SAUSA300_0733 (DegV family protein), Staphylococcus aureus

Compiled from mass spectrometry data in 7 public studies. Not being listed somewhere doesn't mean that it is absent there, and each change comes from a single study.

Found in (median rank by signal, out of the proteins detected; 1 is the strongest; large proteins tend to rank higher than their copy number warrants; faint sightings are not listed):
- cultured cells: no. 650 of 1400 (7 studies, 410 to 1200)

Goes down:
- Staphylococcus aureus JE2 (MRSA) cultures grown on agar | growth in milk vs growth on BHI | 3.6-fold (n=5)
- Staphylococcus aureus JE2 (MRSA) cultures grown on agar | growth in milk vs growth on bovine serum | 2.9-fold (n=5)